rpsG (Small ribosomal subunit protein uS7), Yersinia pestis

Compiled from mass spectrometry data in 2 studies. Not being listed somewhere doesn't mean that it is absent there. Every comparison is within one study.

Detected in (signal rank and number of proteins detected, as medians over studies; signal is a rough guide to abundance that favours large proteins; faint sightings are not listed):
  cultured cells	#110 of 1600 (1 study)
  flea proventriculus (Yersinia pestis with Xenopsylla cheopis)	#130 of 1300 (1 study)

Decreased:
  Yersinia pestis KIM10+ grown in LB broth at 37 °C to mid-exponential phase; hdfR deletion vs wild type, grown at 37 °C: 1.8× (n=5)